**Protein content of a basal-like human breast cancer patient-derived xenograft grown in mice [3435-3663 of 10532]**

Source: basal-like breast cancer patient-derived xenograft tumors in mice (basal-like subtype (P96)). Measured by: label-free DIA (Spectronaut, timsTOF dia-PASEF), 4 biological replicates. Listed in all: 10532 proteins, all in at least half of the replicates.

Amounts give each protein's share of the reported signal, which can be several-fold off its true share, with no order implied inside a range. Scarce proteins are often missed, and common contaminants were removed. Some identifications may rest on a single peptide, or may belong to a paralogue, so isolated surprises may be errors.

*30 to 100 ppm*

| symbol | protein | organism |
| --- | --- | --- |
| ADGRE5 | Adhesion G protein-coupled receptor E5 | Homo sapiens |
| ADGRG1 | Adhesion G-protein coupled receptor G1 | Homo sapiens |
| ALG2 | Alpha-1,3/1,6-mannosyltransferase ALG2 | Homo sapiens |
| ALKBH5 | RNA demethylase ALKBH5 | Homo sapiens |
| ASCC3 | Activating signal cointegrator 1 complex subunit 3 | Homo sapiens |
| Atp2a1 | Sarcoplasmic/endoplasmic reticulum calcium ATPase 1 | Mus musculus |
| AVL9 | Late secretory pathway protein AVL9 homolog | Homo sapiens |
| BCAT2 | Branched-chain-amino-acid aminotransferase, mitochondrial | Homo sapiens |
| C11orf98 | Uncharacterized protein C11orf98 | Homo sapiens |
| CCDC25 | Coiled-coil domain-containing protein 25 | Homo sapiens |
| CCNY | Cyclin-Y | Homo sapiens |
| Colgalt1 | Procollagen galactosyltransferase 1 | Mus musculus |
| COX20 | Cytochrome c oxidase assembly protein COX20, mitochondrial | Homo sapiens |
| DCTD | Deoxycytidylate deaminase | Homo sapiens |
| Dync2i1 | Cytoplasmic dynein 2 intermediate chain 1 | Mus musculus |
| EGLN1 | Egl nine homolog 1 | Homo sapiens |
| Hmox1 | Heme oxygenase 1 | Mus musculus |
| IGF2R | Cation-independent mannose-6-phosphate receptor | Homo sapiens |
| Lrpap1 | Alpha-2-macroglobulin receptor-associated protein | Mus musculus |
| MED4 | Mediator of RNA polymerase II transcription subunit 4 | Homo sapiens |
| Mocs3 | Adenylyltransferase and sulfurtransferase MOCS3 | Mus musculus |
| MOCS3 | Adenylyltransferase and sulfurtransferase MOCS3 | Homo sapiens |
| MPG | DNA-3-methyladenine glycosylase | Homo sapiens |
| MTA1 | Metastasis-associated protein MTA1 | Homo sapiens |
| NAAA | N-acylethanolamine-hydrolyzing acid amidase | Homo sapiens |
| NSMAF | Protein FAN | Homo sapiens |
| NUDT19 | Acyl-coenzyme A diphosphatase NUDT19 | Homo sapiens |
| ORC4 | Origin recognition complex subunit 4 | Homo sapiens |
| OVCA2 | Esterase OVCA2 | Homo sapiens |
| Pgls | 6-phosphogluconolactonase | Mus musculus |
| Pltp | Phospholipid transfer protein | Mus musculus |
| RNF214 | RING finger protein 214 | Homo sapiens |
| Rpn2 | Dolichyl-diphosphooligosaccharide--protein glycosyltransferase subunit 2 | Mus musculus |
| RRP9 | U3 small nucleolar RNA-interacting protein 2 | Homo sapiens |
| RTL8C | Retrotransposon Gag-like protein 8C | Homo sapiens |
| SBNO1 | Protein strawberry notch homolog 1 | Homo sapiens |
| SMPD4 | Sphingomyelin phosphodiesterase 4 | Homo sapiens |
| SMPDL3B | Acid sphingomyelinase-like phosphodiesterase 3b | Homo sapiens |
| STAG2 | Cohesin subunit SA-2 | Homo sapiens |
| TM9SF4 | Transmembrane 9 superfamily member 4 | Homo sapiens |

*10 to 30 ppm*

| gene name | description | organism |
| --- | --- | --- |
| ABITRAM | Protein Abitram | Homo sapiens |
| Ada | Adenosine deaminase | Mus musculus |
| ADD1 | Alpha-adducin | Homo sapiens |
| Ank1 | Ankyrin-1 | Mus musculus |
| Anln | Anillin | Mus musculus |
| AP1G2 | AP-1 complex subunit gamma-like 2 | Homo sapiens |
| Apoc3 | Apolipoprotein C-III | Mus musculus |
| Arpc5 | Actin-related protein 2/3 complex subunit 5 | Mus musculus |
| ARPIN | Arpin | Homo sapiens |
| ARRB2 | Beta-arrestin-2 | Homo sapiens |
| ASPSCR1 | Tether containing UBX domain for GLUT4 | Homo sapiens |
| ATRN | Attractin | Homo sapiens |
| ATXN3 | Ataxin-3 | Homo sapiens |
| BCS1L | Mitochondrial chaperone BCS1 | Homo sapiens |
| BNIP1 | Vesicle transport protein SEC20 | Homo sapiens |
| BUD23 | 18S rRNA (guanine-N(7))-methyltransferase | Homo sapiens |
| C8orf82 | UPF0598 protein C8orf82 | Homo sapiens |
| Canx | Calnexin | Mus musculus |
| Casp3 | Caspase-3 | Mus musculus |
| CCDC86 | Coiled-coil domain-containing protein 86 | Homo sapiens |
| Cct3 | T-complex protein 1 subunit gamma | Mus musculus |
| CDC123 | Translation initiation factor eIF2 assembly protein | Homo sapiens |
| CGNL1 | Cingulin-like protein 1 | Homo sapiens |
| CHMP4A | Charged multivesicular body protein 4a | Homo sapiens |
| CHTF18 | Chromosome transmission fidelity protein 18 homolog | Homo sapiens |
| Cilp | Cartilage intermediate layer protein 1 | Mus musculus |
| Clca1 | Calcium-activated chloride channel regulator 1 | Mus musculus |
| CLPTM1 | Putative lipid scramblase CLPTM1 | Homo sapiens |
| CMC1 | COX assembly mitochondrial protein homolog | Homo sapiens |
| CMC2 | COX assembly mitochondrial protein 2 homolog | Homo sapiens |
| Cnn2 | Calponin-2 | Mus musculus |
| CNOT10 | CCR4-NOT transcription complex subunit 10 | Homo sapiens |
| COMMD9 | COMM domain-containing protein 9 | Homo sapiens |
| CPT1A | Carnitine O-palmitoyltransferase 1, liver isoform | Homo sapiens |
| CUL4B | Cullin-4B | Homo sapiens |
| Cycs | Cytochrome c, somatic | Mus musculus |
| DAB2IP | Disabled homolog 2-interacting protein | Homo sapiens |
| DHFR | Dihydrofolate reductase | Homo sapiens |
| DHRS4 | Dehydrogenase/reductase SDR family member 4 | Homo sapiens |
| DMAP1 | DNA methyltransferase 1-associated protein 1 | Homo sapiens |
| DNAJC10 | DnaJ homolog subfamily C member 10 | Homo sapiens |
| DOHH | Deoxyhypusine hydroxylase | Homo sapiens |
| DPH2 | 2-(3-amino-3-carboxypropyl)histidine synthase subunit 2 | Homo sapiens |
| EARS2 | Nondiscriminating glutamyl-tRNA synthetase EARS2, mitochondrial | Homo sapiens |
| EHMT2 | Histone-lysine N-methyltransferase EHMT2 | Homo sapiens |
| EMC8 | ER membrane protein complex subunit 8 | Homo sapiens |
| ERC1 | ELKS/Rab6-interacting/CAST family member 1 | Homo sapiens |
| EXOC5 | Exocyst complex component 5 | Homo sapiens |
| Exosc5 | Exosome complex component RRP46 | Mus musculus |
| FAM114A2 | Protein FAM114A2 | Homo sapiens |
| FAM120C | Constitutive coactivator of PPAR-gamma-like protein 2 | Homo sapiens |
| FARP2 | FERM, ARHGEF and pleckstrin domain-containing protein 2 | Homo sapiens |
| FBP2 | Fructose-1,6-bisphosphatase isozyme 2 | Homo sapiens |
| FBXL18 | F-box/LRR-repeat protein 18 | Homo sapiens |
| Fcgr2 | Low affinity immunoglobulin gamma Fc region receptor II | Mus musculus |
| FHL3 | Four and a half LIM domains protein 3 | Homo sapiens |
| FKBP10 | Peptidyl-prolyl cis-trans isomerase FKBP10 | Homo sapiens |
| FKBP14 | Peptidyl-prolyl cis-trans isomerase FKBP14 | Homo sapiens |
| Fscn1 | Fascin | Mus musculus |
| FTSJ3 | pre-rRNA 2'-O-ribose RNA methyltransferase FTSJ3 | Homo sapiens |
| GAN | Gigaxonin | Homo sapiens |
| GCC1 | GRIP and coiled-coil domain-containing protein 1 | Homo sapiens |
| GEMIN4 | Gem-associated protein 4 | Homo sapiens |
| GGA1 | ADP-ribosylation factor-binding protein GGA1 | Homo sapiens |
| GIT2 | ARF GTPase-activating protein GIT2 | Homo sapiens |
| GLMN | Glomulin | Homo sapiens |
| GOLGA4 | Golgin subfamily A member 4 | Homo sapiens |
| GPHN | Gephyrin | Homo sapiens |
| GTF2F1 | General transcription factor IIF subunit 1 | Homo sapiens |
| HAUS5 | HAUS augmin-like complex subunit 5 | Homo sapiens |
| HEATR5A | HEAT repeat-containing protein 5A | Homo sapiens |
| HEATR5B | HEAT repeat-containing protein 5B | Homo sapiens |
| Hebp1 | Heme-binding protein 1 | Mus musculus |
| Idh1 | Isocitrate dehydrogenase [NADP] cytoplasmic | Mus musculus |
| IFITM3 | Interferon-induced transmembrane protein 3 | Homo sapiens |
| Immt | MICOS complex subunit Mic60 | Mus musculus |
| IPO13 | Importin-13 | Homo sapiens |
| IPO8 | Importin-8 | Homo sapiens |
| Iqgap2 | Ras GTPase-activating-like protein IQGAP2 | Mus musculus |
| IREB2 | Iron-responsive element-binding protein 2 | Homo sapiens |
| LACTB2 | Endoribonuclease LACTB2 | Homo sapiens |
| Lars1 | Leucine--tRNA ligase, cytoplasmic | Mus musculus |
| LDAH | Lipid droplet-associated hydrolase | Homo sapiens |
| LEO1 | RNA polymerase-associated protein LEO1 | Homo sapiens |
| LPIN1 | Phosphatidate phosphatase LPIN1 | Homo sapiens |
| LRATD2 | Protein LRATD2 | Homo sapiens |
| Lsp1 | Lymphocyte-specific protein 1 | Mus musculus |
| Lta4h | Leukotriene A-4 hydrolase | Mus musculus |
| LTBP1 | Latent-transforming growth factor beta-binding protein 1 | Homo sapiens |
| MACC1 | Metastasis-associated in colon cancer protein 1 | Homo sapiens |
| Man2b1 | Lysosomal alpha-mannosidase | Mus musculus |
| MAPK3 | Mitogen-activated protein kinase 3 | Homo sapiens |
| Mapre1 | Microtubule-associated protein RP/EB family member 1 | Mus musculus |
| MBNL2 | Muscleblind-like protein 2 | Homo sapiens |
| MCMBP | Mini-chromosome maintenance complex-binding protein | Homo sapiens |
| MICALL1 | MICAL-like protein 1 | Homo sapiens |
| MORC2 | ATPase MORC2 | Homo sapiens |
| MRM3 | rRNA methyltransferase 3, mitochondrial | Homo sapiens |
| MRPL10 | Large ribosomal subunit protein uL10m | Homo sapiens |
| MRPL27 | Large ribosomal subunit protein bL27m | Homo sapiens |
| MRPS30 | Large ribosomal subunit protein mL65 | Homo sapiens |
| Mrrf | Ribosome-recycling factor, mitochondrial | Mus musculus |
| MTR | Methionine synthase | Homo sapiens |
| Mvp | Major vault protein | Mus musculus |
| MYLK | Myosin light chain kinase, smooth muscle | Homo sapiens |
| NCAPH | Condensin complex subunit 2 | Homo sapiens |
| NCBP2 | Nuclear cap-binding protein subunit 2 | Homo sapiens |
| NCBP3 | Nuclear cap-binding protein subunit 3 | Homo sapiens |
| NCK1 | SH2/SH3 adapter protein NCK1 | Homo sapiens |
| NFIX | Nuclear factor 1 X-type | Homo sapiens |
| Niban2 | Protein Niban 2 | Mus musculus |
| Nqo1 | NAD(P)H dehydrogenase [quinone] 1 | Mus musculus |
| NR2F6 | Nuclear receptor subfamily 2 group F member 6 | Homo sapiens |
| NUFIP2 | FMR1-interacting protein NUFIP2 | Homo sapiens |
| NUP42 | Nucleoporin NUP42 | Homo sapiens |
| NXN | Nucleoredoxin | Homo sapiens |
| Ogn | Mimecan | Mus musculus |
| PAFAH1B1 | Platelet-activating factor acetylhydrolase IB subunit beta | Homo sapiens |
| PBRM1 | Protein polybromo-1 | Homo sapiens |
| PCID2 | PCI domain-containing protein 2 | Homo sapiens |
| PCM1 | Pericentriolar material 1 protein | Homo sapiens |
| PDPR | Pyruvate dehydrogenase phosphatase regulatory subunit, mitochondrial | Homo sapiens |
| PDRG1 | p53 and DNA damage-regulated protein 1 | Homo sapiens |
| Pfas | Phosphoribosylformylglycinamidine synthase | Mus musculus |
| PHIP | PH-interacting protein | Homo sapiens |
| PITPNB | Phosphatidylinositol transfer protein beta isoform | Homo sapiens |
| Plbd1 | Phospholipase B-like 1 | Mus musculus |
| PPAN | Suppressor of SWI4 1 homolog | Homo sapiens |
| Prdx3 | Thioredoxin-dependent peroxide reductase, mitochondrial | Mus musculus |
| PRKAG1 | 5'-AMP-activated protein kinase subunit gamma-1 | Homo sapiens |
| PUM1 | Pumilio homolog 1 | Homo sapiens |
| Pwp2 | Periodic tryptophan protein 2 homolog | Mus musculus |
| RALB | Ras-related protein Ral-B | Homo sapiens |
| RBMX2 | RNA-binding motif protein, X-linked 2 | Homo sapiens |
| RECQL | ATP-dependent DNA helicase Q1 | Homo sapiens |
| REPS2 | RalBP1-associated Eps domain-containing protein 2 | Homo sapiens |
| RIPK2 | Receptor-interacting serine/threonine-protein kinase 2 | Homo sapiens |
| RNF113A | E3 ubiquitin-protein ligase RNF113A | Homo sapiens |
| RNF113B | RING finger protein 113B | Homo sapiens |
| RNF213 | E3 ubiquitin-protein ligase RNF213 | Homo sapiens |
| Rpl13 | Large ribosomal subunit protein eL13 | Mus musculus |
| Rpl18 | Large ribosomal subunit protein eL18 | Mus musculus |
| SAPCD2 | Suppressor APC domain-containing protein 2 | Homo sapiens |
| Scfd2 | Sec1 family domain-containing protein 2 | Mus musculus |
| SDAD1 | Protein SDA1 homolog | Homo sapiens |
| SEC14L2 | SEC14-like protein 2 | Homo sapiens |
| Serpind1 | Heparin cofactor 2 | Mus musculus |
| Sgta | Small glutamine-rich tetratricopeptide repeat-containing protein alpha | Mus musculus |
| SHOC2 | Leucine-rich repeat protein SHOC-2 | Homo sapiens |
| SIRT2 | NAD-dependent protein deacetylase sirtuin-2 | Homo sapiens |
| SLAIN2 | SLAIN motif-containing protein 2 | Homo sapiens |
| SLC30A1 | Proton-coupled zinc antiporter SLC30A1 | Homo sapiens |
| SLK | STE20-like serine/threonine-protein kinase | Homo sapiens |
| SNX8 | Sorting nexin-8 | Homo sapiens |
| STEAP3 | Metalloreductase STEAP3 | Homo sapiens |
| Stom | Stomatin | Mus musculus |
| STRN3 | Striatin-3 | Homo sapiens |
| SUCLA2 | Succinate--CoA ligase [ADP-forming] subunit beta, mitochondrial | Homo sapiens |
| TAB1 | TGF-beta-activated kinase 1 and MAP3K7-binding protein 1 | Homo sapiens |
| TFAP2A | Transcription factor AP-2-alpha | Homo sapiens |
| THOC7 | THO complex subunit 7 | Homo sapiens |
| Tkfc | Triokinase/FMN cyclase | Mus musculus |
| TMEM106B | Transmembrane protein 106B | Homo sapiens |
| TMEM65 | Transmembrane protein 65 | Homo sapiens |
| Tmod3 | Tropomodulin-3 | Mus musculus |
| TOR1A | Torsin-1A | Homo sapiens |
| TPX2 | Targeting protein for Xklp2 | Homo sapiens |
| TRAF2 | TNF receptor-associated factor 2 | Homo sapiens |
| TRIM26 | Tripartite motif-containing protein 26 | Homo sapiens |
| TRIM27 | Zinc finger protein RFP | Homo sapiens |
| TRMT1L | tRNA (guanine(27)-N(2))-dimethyltransferase | Homo sapiens |
| Ttn | Titin | Mus musculus |
| Tufm | Elongation factor Tu, mitochondrial | Mus musculus |
| UQCC3 | Ubiquinol-cytochrome-c reductase complex assembly factor 3 | Homo sapiens |
| USP16 | Ubiquitin carboxyl-terminal hydrolase 16 | Homo sapiens |
| UTP18 | U3 small nucleolar RNA-associated protein 18 homolog | Homo sapiens |
| UTP6 | U3 small nucleolar RNA-associated protein 6 homolog | Homo sapiens |
| VIPAS39 | Spermatogenesis-defective protein 39 homolog | Homo sapiens |
| VPS16 | Vacuolar protein sorting-associated protein 16 homolog | Homo sapiens |
| VPS35L | VPS35 endosomal protein-sorting factor-like | Homo sapiens |
| VPS39 | Vam6/Vps39-like protein | Homo sapiens |
| VWA5A | von Willebrand factor A domain-containing protein 5A | Homo sapiens |
| WASHC4 | WASH complex subunit 4 | Homo sapiens |
| Wipf1 | WAS/WASL-interacting protein family member 1 | Mus musculus |
| WNK1 | Serine/threonine-protein kinase WNK1 | Homo sapiens |
| YRDC | Threonylcarbamoyl-AMP synthase | Homo sapiens |
| YY1 | Transcriptional repressor protein YY1 | Homo sapiens |
| ZNF281 | Zinc finger protein 281 | Homo sapiens |
| ZNF687 | Zinc finger protein 687 | Homo sapiens |